IFR1, Isoflavone reductase, Glycine max [I1J8T0]

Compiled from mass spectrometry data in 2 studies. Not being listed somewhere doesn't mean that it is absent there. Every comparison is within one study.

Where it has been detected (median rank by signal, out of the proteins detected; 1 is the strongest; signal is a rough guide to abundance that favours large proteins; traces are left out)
- root; no. 950 of 5500 (1 study)
- radicle; no. 1700 of 3100 (1 study)

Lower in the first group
- radicles of germinating soybean seeds | 50 mM CaCl2 vs water | 7.3-fold (n=3)